# MED22, Mediator of RNA polymerase II transcription subunit 22, Homo sapiens [Q15528]

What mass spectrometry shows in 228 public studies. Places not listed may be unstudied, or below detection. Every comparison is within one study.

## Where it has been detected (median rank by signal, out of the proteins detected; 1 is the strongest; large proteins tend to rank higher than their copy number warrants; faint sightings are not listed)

DAOY cells  #1200 of 7000 (1 study)
telencephalic organoids  #1400 of 5900 (1 study)
iPSC-derived dopaminergic neurons  #1800 of 8800 (1 study)
HMy2.C1R cells  #1700 of 7700 (1 study)
AMO-1 cells  #2400 of 5300 (1 study)
T-ALL cells  #2800 of 7500 (1 study)
embryoid bodies  #2800 of 7200 (1 study)
cultured breast cell line  #2800 of 6900 (1 study)
MAST109 cells  #3100 of 8700 (1 study)
HaCaT cells (Homo sapiens with Human alphaherpesvirus 1)  #2700 of 6600 (1 study)
LNCaP AI cells  #2800 of 6700 (1 study)
Mast97 cells  #3400 of 8700 (1 study)
iPSC-derived midbrain progenitor cells  #2900 of 6700 (1 study)
lymphoma cell lines  #3500 of 9100 (1 study)
Kasumi-1 cells  #2000 of 3000 (1 study)
leukemic stem/progenitor cells  #3300 of 7800 (1 study)
HMC3 cells  #3400 of 8100 (2 studies, 2700 to 4000)
SUM159PT cells  #3000 of 6400 (1 study)
KCNR cells  #3600 of 8700 (1 study)
MOLT-4 cells  #2900 of 5600 (2 studies, 2300 to 3400)
H9 embryonic stem cells  #2600 of 4600 (1 study)
Flp-In 293 cells  #3400 of 7700 (1 study)
Jurkat cells  #3400 of 7500 (7 studies, 2300 to 5100)
cancer cell lines  #3400 of 7300 (1 study)
neural progenitor cells  #3400 of 7500 (2 studies, 3300 to 3500)
BeWo b30 cells  #2500 of 4000 (1 study)
blastocyst  #3100 of 5800 (1 study)
MD55A3 cells  #3500 of 7700 (1 study)
U1 cells (Homo sapiens with Human immunodeficiency virus 1)  #3300 of 6400 (1 study)
A375R cells  #3100 of 5600 (1 study)
SK-N-BE(2)-C cells  #2800 of 4700 (1 study)
MelJuSo cells  #3400 of 6700 (1 study)
iPSC-derived cardiomyocytes  #3300 of 6200 (3 studies, 3200 to 5300)
OVCAR-3 cells  #3900 of 8700 (2 studies, 3700 to 4100)
mobilized peripheral blood CD34+ cells  #3900 of 8300 (1 study)
U937 cells  #3500 of 6400 (1 study)
CD4+ CAR-T cells  #3100 of 5100 (1 study)
cerebral organoids  #3800 of 7500 (3 studies, 2400 to 4400)
DLD-1 cells  #4200 of 9300 (2 studies, 4000 to 4400)
MIA PaCa-2 cells  #3800 of 7300 (2 studies, 3400 to 4200)
A375 cells  #3700 of 6800 (5 studies, 3400 to 4600)
OCI-AML3 cells  #3000 of 4300 (1 study)
mesenchymal stem cells  #3700 of 6800 (1 study)
HEK293T cells  #3800 of 7000 (13 studies, middle half 3400 to 4300)
induced hepatocytes  #3500 of 5900 (1 study)
HT-1080 cells  #4200 of 8500 (2 studies, 3600 to 4800)
T24 cells  #4000 of 7700 (2 studies, 3900 to 4100)
HAP1 cells  #4000 of 7600 (3 studies, 3200 to 5100)
MV4-11 cells  #3900 of 7400 (3 studies, 1800 to 5100)
induced pluripotent stem cells  #4000 of 7800 (7 studies, 2700 to 4700)
NCI-H660 cells  #4500 of 9500 (1 study)
neural stem cells  #4200 of 8400 (2 studies, 3800 to 4700)
PNT1A cells  #3400 of 5300 (1 study)
SK-N-BE(2) cells  #3800 of 6800 (2 studies, 3500 to 4100)
iPSC-derived neural cells  #4200 of 8300 (1 study)
pluripotent stem cells  #3500 of 5600 (1 study)
embryonic stem cells  #4400 of 9000 (3 studies, 4300 to 5100)
K562 cells  #4000 of 7100 (7 studies, 1700 to 5100)
iPSC-derived neuronal cells  #4200 of 7600 (1 study)
N/TERT-1 keratinocytes  #4000 of 6900 (1 study)
PSN1 cells  #4600 of 8900 (1 study)
RC-K8 cells  #4300 of 7800 (1 study)
fibroblasts  #4200 of 7600 (1 study)
HFFF-TERT fibroblasts  #4100 of 7000 (1 study)
HFFF-TERT fibroblasts (Homo sapiens with Vaccinia virus)  #4100 of 7200 (1 study)
Ramos cells  #4000 of 6700 (2 studies, 3900 to 4100)
urothelial cells  #4200 of 7500 (1 study)
colon organoids  #4000 of 6800 (1 study)
HEK293 Flp-In cells  #4500 of 8400 (1 study)
HT-29 cells  #4500 of 8300 (2 studies, 3100 to 5800)
SEM cells  #4400 of 8100 (1 study)
SH-SY5Y cells  #4500 of 8100 (8 studies, middle half 3900 to 4900)
renal proximal tubular epithelial cells (Homo sapiens with BK polyomavirus)  #4300 of 7500 (1 study)
HEK293T cells (Homo sapiens with Severe acute respiratory syndrome coronavirus 2)  #3600 of 5200 (1 study)
SW1463 cells  #4600 of 8600 (1 study)
urothelial cells (Homo sapiens with BK polyomavirus)  #4300 of 7500 (1 study)
A2780 cells  #4300 of 7600 (2 studies, 3500 to 5200)
renal proximal tubular epithelial cells  #4400 of 7500 (1 study)
JeKo-1 cells  #3700 of 5500 (1 study)
MFM223 and MDA-MB-231 cells  #4200 of 6900 (1 study)
LNCaP cells  #4800 of 8800 (1 study)
SW480 cells  #4500 of 7900 (3 studies, 3200 to 5100)
jejunal enteroids  #4200 of 6700 (1 study)
differentiated neural progenitor cells  #3900 of 5900 (1 study)
colon cancer cells  #4000 of 6100 (1 study)
OVCAR-8 cells  #4000 of 6000 (1 study)
A549 cells  #4800 of 8600 (4 studies, 4600 to 5900)
ML-2 cells  #4000 of 5800 (1 study)
TEX cells  #4300 of 6800 (1 study)
MCF-7 cells  #4600 of 7800 (7 studies, 3500 to 5600)
HFFF-TERT fibroblasts (Homo sapiens with Human betaherpesvirus 5)  #4400 of 7000 (2 studies, 4200 to 4600)
KM12 cells  #4300 of 6700 (1 study)
BT-549 cells  #4400 of 7000 (1 study)
MDA-MB-231 cells  #4800 of 8200 (4 studies, 3900 to 6000)
NALM-6 cells  #4800 of 8100 (1 study)
HCT116 cells  #4700 of 7800 (9 studies, middle half 4300 to 4900)
QBI-293 cells  #4400 of 7000 (1 study)
foreskin fibroblasts  #4500 of 7200 (1 study)
NCI-H1568 cells  #4500 of 7200 (1 study)
hTERT RPE-1 cells  #4700 of 7800 (2 studies, 4600 to 4700)
BT-474 cells  #4700 of 8000 (2 studies, 4100 to 5400)
LP-1 cells  #4800 of 8100 (1 study)
MEG-01 cells  #4600 of 7400 (1 study)
SW620 cells  #4700 of 7900 (1 study)
OV231 cells  #4500 of 7200 (1 study)
AML cells  #4400 of 6600 (1 study)
induced neurons  #5000 of 8700 (2 studies, 3900 to 6100)
A549 cells (Homo sapiens with Influenza A virus)  #5000 of 8800 (2 studies, 5000 to 5100)
BT-20 cells  #4800 of 8100 (1 study)
HEK293 cells  #4600 of 7300 (14 studies, middle half 3900 to 4900)
CD34+ hematopoietic stem/progenitor cells  #4500 of 7000 (1 study)
ARPE-19 cells  #4900 of 8300 (1 study)
Huh7 cells  #4900 of 8200 (3 studies, 3700 to 5200)
Ewing sarcoma cells  #4600 of 7300 (1 study)
HaCaT cells  #5000 of 8400 (3 studies, 2700 to 5600)
prostate cancer organoids  #4600 of 7100 (1 study)
head and neck squamous cell carcinoma tumor  #5200 of 9200 (1 study)
PC-3 cells  #5200 of 9000 (1 study)
T-REx-293 cells  #5200 of 8900 (1 study)
SaOS-2 cells  #4600 of 7000 (1 study)
SKOV3-IP1 cells  #4400 of 6300 (1 study)
MEL202 R625G-DEG cells  #4900 of 7900 (1 study)
HepG2 cells  #5100 of 8400 (4 studies, 4900 to 5500)
T47D cells  #4600 of 6900 (1 study)
OCI-Ly1 cells  #5000 of 7900 (1 study)
OV81.2 cells  #4700 of 7200 (1 study)
SK-MEL-2 cells  #4500 of 6600 (1 study)
iPSC-derived cardiac cells  #4600 of 6800 (1 study)
OPM-2 cells  #5100 of 8100 (1 study)
U2OS cells  #5100 of 8300 (4 studies, 3200 to 6100)
SNU-C5 cells  #5000 of 8000 (1 study)
SNU-C5 cells (Homo sapiens with Escherichia coli)  #5400 of 9100 (1 study)
RKO cells  #4800 of 7300 (3 studies, 4400 to 4900)
EBC-1 cells  #4800 of 7100 (1 study)
PANC-1 cells  #5200 of 8200 (2 studies, 4900 to 5500)
Flp-In T-REx 293 cells  #5300 of 8300 (1 study)
MCF7 and T47D cells  #5000 of 7400 (1 study)
1BR3-hTERT cells  #5000 of 7400 (1 study)
SK-MEL-28 cells  #6100 of 11000 (1 study)
iPSC-derived astrocytes (Homo sapiens with JC polyomavirus)  #5200 of 7600 (1 study)
iPSC-derived retinal pigment epithelium  #5200 of 7600 (1 study)
JJN-3 cells  #5600 of 8400 (1 study)
1321N1 cells  #6500 of 11000 (1 study)
prefrontal cortex  #5800 of 8500 (1 study)
aortic endothelial cells  #5900 of 8600 (1 study)
kidney tubular epithelial cells  #6200 of 9200 (1 study)
colorectal tumor  #6800 of 10000 (1 study)
LS180 cells  #7600 of 11000 (1 study)

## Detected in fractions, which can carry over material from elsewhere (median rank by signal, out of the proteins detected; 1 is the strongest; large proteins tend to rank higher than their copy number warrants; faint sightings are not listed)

MDA-MB-231 cells, nucleus  #1300 of 4600 (1 study)

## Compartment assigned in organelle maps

nucleus  U2OS cells, NCI-H1568 cells, NCI-H1975 cells, NCI-H2009 cells, NCI-H727 cells, Flp-In 293 cells

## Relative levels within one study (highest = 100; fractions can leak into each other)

embryoid bodies 100, induced pluripotent stem cells 77, foreskin fibroblasts 49
HT-29 cells 100, induced pluripotent stem cells 91, RKO cells 56
PH5CH hepatocytes 100, Hep3B cells 72, HLE cells 54, Huh7 cells 53, down to PLC/PRF/5 cells 9

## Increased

human A375 melanoma cells | vemurafenib (24 h) vs untreated | 1.7x (n=3)
primary B cells isolated from human peripheral blood and cultured | EBV infection (2 days) vs uninfected | 1.3x (n=3)
FACS-sorted erythroid cells from in vitro differentiation of human CD34+ hematopoietic stem and progenitor cells | orthochromatic stage vs polychromatophilic stage | 1.9x (n=4)
proliferative early-passage human IMR90 lung fibroblasts | Inflachromene (5 days) vs untreated | 1.6x (n=3)
H9 human embryonic stem cells differentiating into induced neurons by NGN2 induction | day 6 vs day 0 of neuronal differentiation | 1.4x (n=2)
H9 human embryonic stem cells differentiating into induced neurons by NGN2 induction | day 8 vs day 0 of neuronal differentiation | 2.4x (n=2)
H9 human embryonic stem cells differentiating into induced neurons by NGN2 induction | day 10 vs day 0 of neuronal differentiation | 2.4x (n=2)
H9 human embryonic stem cells differentiating into induced neurons by NGN2 induction | day 12 vs day 0 of neuronal differentiation | 2.5x (n=2)
human induced pluripotent stem cells 201B7 vs human dermal fibroblasts HDF1388 in culture | iPSC 201B7 vs parental dermal fibroblasts | 3.2x (n=3)
human K029A melanoma cells | chronic BRAF-inhibitor resistant vs parental, both DMSO-treated | 1.5x (n=3)
human MDA-MB-231 breast cancer cells | NEDD4 siRNA knockdown vs control siRNA | 1.3x (n=3)
human MOLM-14 acute myeloid leukemia cells | crenolanib plus HPI-1 combination vs DMSO control | 1.3x (n=3)
human SH-SY5Y neuroblastoma cells | differentiated vs undifferentiated, wild type | 1.7x (n=3)

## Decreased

human ASC/TERT1 adipose-derived mesenchymal stem cells carrying an empty vector | osteogenic induction for 14 days vs growth medium (day 0), mock control cells | 1.6x (n=3)
human cerebral organoids derived from stem cells | day 25 vs day 0 of differentiation | 1.7x (n=4)
human HMC3 microglial cells | narciclasine (24 h) vs DMSO | 2x (n=3)
human HMC3 microglial cells | Torin2 (24 h) vs DMSO | 1.6x (n=3)
human Huh7.5 hepatoma cells transduced with lentivirus | Zika virus infection vs mock, in empty-vector control cells | 1.6x (n=4)
proliferative early-passage human IMR90 lung fibroblasts | serum starvation (0.01% FBS, 1 day) vs complete medium | 1.5x (n=3)
induced hepatocytes differentiated from human iPSCs in culture vs human induced pluripotent stem cells | induced hepatocytes vs iPSCs, both control | 1.5x (n=5)
human hiPSC-derived Ngn2-induced neurons vs human hiPSCs | Ngn2-induced neurons (18 days) vs hiPSCs | 1.9x (n=2)
H9 human embryonic stem cells differentiating into induced neurons by NGN2 induction | day 2 vs day 0 of neuronal differentiation | 1.6x (n=2)
day-12 induced neurons derived from human H9 embryonic stem cells | ATG12 knockout vs wild type | 1.4x (n=3)
human iPSC-derived cardiomyocytes | day 60 vs day 5 of maturation, cTnC D65A mutant | quantified only in D65A day 5 (n=3)
human Ff-I01 iPSCs differentiated into hepatocyte-like cells in 2D culture | day 13 of differentiation vs day 0 iPSCs | 1.6x (n=3)
human Ff-I01 iPSCs differentiated into hepatocyte-like cells in 2D culture | day 17 of differentiation vs day 0 iPSCs | 2x (n=2)
human Ff-I01 iPSCs differentiated into hepatocyte-like cells in 2D culture | day 21 of differentiation vs day 0 iPSCs | 1.9x (n=3)
human MCF10A cells | TGF-β1 (10 days) vs untreated | 1.3x (n=2)
human MDA-MB-231 breast cancer cells | palbociclib (7 days) vs DMSO, in serum-containing medium | 1.7x (n=2)
human MDA-MB-231 breast cancer cells | palbociclib (7 days) vs DMSO, serum-free medium for the last 24 h | 1.6x (n=3)
CD14+ monocytes purified from human peripheral blood and cultured 4 h in RPMI with 5% FCS | LPS (100 ng/ml, 4 h) vs unstimulated | 2.6x (n=5)
human OCI-Ly18 diffuse large B cell lymphoma cells | DOT1L inhibitor plus EZH2 inhibitor vs DMSO | 1.8x (n=4)
human high-grade serous ovarian cancer cells | MEK inhibitor (72 h) vs DMSO | quantified only in DMSO (n=3)
pancreatic cells differentiated in vitro from human embryonic stem cell line HUES8 | day 59 duct-like organoids vs day 13 pancreatic progenitors | 1.5x (n=3)
human ReNcell neural stem cells differentiated into neurons | day 18 vs day 0 of neuronal induction, 2D culture | 1.5x (n=2)

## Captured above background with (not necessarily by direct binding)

RIME pull-downs from human 42D enzalutamide-resistant prostate cancer cells | ARNTL pull-down vs IgG, enzalutamide-resistant 42D cells | quantified only in ARNTL 42D (n=4)
GFP-Trap pull-downs from human cells expressing GFP-RPB1 | GFP-RPB1 pull-down vs blocked beads, UV-irradiated wild-type cells | quantified only in WT UV (n=4)
BioID streptavidin pull-downs of BirA*-GR from human Flp-In T-REx 293 cells vs streptavidin pull-downs of BirA* control from human Flp-In T-REx 293 cells | BirA*-GR pull-down vs BirA* alone, both with dexamethasone | quantified only in GR Dex (n=2)
streptavidin pull-downs from human HCT116 cells | base-edited endogenous p53-BirA* fusion vs uncut T2A-BirA* cells (no guide RNA) | 5.4x (n=3)
APEX proximity-labelling streptavidin pull-downs from human HEK293 cells expressing mu-opioid receptor | EYA4-APEX vs cytosolic APEX | 8.6x (n=3)
streptavidin pull-downs of biotinylated proteins from human HEK293T cells | C-terminal BirA-PAX3-FOXO1 proximity labelling vs BirA alone | quantified only in C-BirA PAX3-FOXO1 (n=4)
anti-FLAG pull-downs from human HEK293T cells expressing dCas9 and a CXCR4-targeting gRNA | MCP-VP16x2-BEL1 pull-down vs unfused MCP pull-down | quantified only in VP16x2-BEL1 (n=4)
RIME pull-downs from human LNCaP prostate cancer cells | ARNTL pull-down vs IgG, cells in FBS | quantified only in ARNTL FBS (n=4)
anti-IgG, anti-CXXC1 and anti-SETD1 immunoprecipitations from human multiple myeloma cells | CXXC1 pull-down vs IgG control | quantified only in CXXC1 IP (n=4)
neutravidin pull-downs of biotinylated proteins from human NB4 cells expressing BirA ligase | C/EBPα p42-BirA vs BirA alone | 2.9x (n=8)
immunoprecipitates from human TEX cells | anti-CDK8 pull-down vs control IgG | quantified only in CDK8 DMSO (n=3)
anti-HA pull-downs of the chromatin fraction from human U2OS SPT6-AID cells | HA-RPB3 pull-down vs untagged control pull-down | quantified only in HA-RPB3 control (n=3)
streptavidin pull-downs from human U2OS Flp-In T-REx cells expressing TurboID fusions, induced with tetracycline for 24 h | TurboID-TAp53β pull-down vs TurboID alone | 4.3x (n=3)
streptavidin pull-downs from human U2OS Flp-In T-REx cells expressing TurboID fusions, induced with tetracycline for 24 h | TurboID-TAp53γ pull-down vs TurboID alone | 2.3x (n=3)

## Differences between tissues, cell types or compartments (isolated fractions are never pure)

Homo sapiens CD4+ T cells | nucleus vs cytosol, resting cells | 2.4x higher (n=3)
Homo sapiens | fibroblasts vs iPSCs | 1.5x lower (n=3)
Homo sapiens | foreskin fibroblasts vs HS980 embryonic stem cells | 2x lower (n=3)
Homo sapiens | HepG2 cells vs PH5CH hepatocytes | 5.6x lower (n=3)
Homo sapiens | RKO cells vs iPSCs | 1.6x lower (n=3)

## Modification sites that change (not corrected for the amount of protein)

S173 phosphorylation (Q15528): human pluripotent stem cells differentiating into cerebral organoids | 4 days vs 0 min of differentiation | 1.4x higher (n=4)